Title: RPS12C, Small ribosomal subunit protein eS12y, Arabidopsis thaliana

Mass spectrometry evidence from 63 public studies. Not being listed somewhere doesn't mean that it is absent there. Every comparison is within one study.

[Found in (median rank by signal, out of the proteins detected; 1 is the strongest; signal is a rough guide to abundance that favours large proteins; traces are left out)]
  embryo | rank 68 of 1900 (1 study)
  dry seed | rank 85 of 2800 (1 study)
  cultured cells | rank 340 of 3500 (3 studies, 90 to 880)
  whole plant | rank 630 of 4600 (5 studies, 200 to 1300)
  leaf | rank 530 of 2800 (11 studies, middle half 310 to 1100)
  seedling | rank 620 of 3800 (19 studies, middle half 410 to 810)
  shoot | rank 640 of 4100 (6 studies, 260 to 3000)
  cell suspension culture | rank 760 of 4800 (1 study)
  root | rank 880 of 4800 (7 studies, 210 to 1700)
  seed | rank 900 of 4600 (2 studies, 520 to 1300)
  rosette | rank 730 of 2500 (5 studies, 190 to 1200)
  seedling (Arabidopsis thaliana with Actinacidiphila bryophytorum) | rank 720 of 2400 (1 study)
  seedling (Arabidopsis thaliana with Actinacidiphila cocklensis) | rank 740 of 2400 (1 study)
  mature pollen | rank 1700 of 3700 (1 study)

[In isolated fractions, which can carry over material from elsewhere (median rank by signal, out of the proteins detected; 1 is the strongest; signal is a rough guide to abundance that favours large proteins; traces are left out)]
  seedling, heat-stable proteome | rank 32 of 650 (1 study)
  germinating seed, heat-stable proteome | rank 61 of 490 (1 study)
  hypocotyl, membranes | rank 85 of 910 (1 study)
  cell suspension culture, soluble fraction | rank 250 of 6000 (1 study)
  seed, monosomes | rank 340 of 6300 (1 study)
  seed, polysomes | rank 880 of 5300 (1 study)

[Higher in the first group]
  Arabidopsis thaliana suspension cell cultures | phosphate vs phosphate-starved | 1.8× (n=4)
  leaves of hydroponically grown Arabidopsis thaliana plants carrying dexamethasone-inducible Agrobacterium ipt (DEX:IPT) | cold (5 °C, 7 days) at low light vs 20 °C at standard light, both with dexamethasone | 3.3×

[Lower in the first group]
  roots of Arabidopsis thaliana seedlings | G. diazotrophicus PAL5 volatiles (21 days) vs no volatiles | 1.8× (n=3)
  seeds of Arabidopsis thaliana accession Cvi-0 | imbibed (48 h) vs after-ripened seeds, monosomal fraction | 2× (n=3)
  seeds of Arabidopsis thaliana accession Cvi-0 vs seeds of Arabidopsis thaliana accession Col-0 | Cvi-0 vs Col-0, imbibed seeds, monosomal fraction | 3.2× (n=3)
  seeds of Arabidopsis thaliana accession Cvi-0 vs seeds of Arabidopsis thaliana accession Col-0 | Cvi-0 vs Col-0, imbibed seeds, polysomal fraction | 3.8× (n=3)

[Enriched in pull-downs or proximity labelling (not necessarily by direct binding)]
  immunoprecipitates from mitochondria-enriched fractions of Arabidopsis thaliana seedlings | RPL18 pull-down vs Col-0 control | quantified only in RPL18 IP (n=2)
  anti-GFP pull-downs from three-week-old Arabidopsis thaliana plants | SWP73A-YFP pull-down vs YFP-only control | 2.2× (n=6)

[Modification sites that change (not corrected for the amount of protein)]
  K79 ubiquitination (K-ε-GG) (Q9SKZ3): 10-day-old Arabidopsis thaliana seedlings | dexamethasone (10 µM, 6 h, VND7 induction) vs mock, in VND7-VP16-GR line | 2.8× higher (n=4)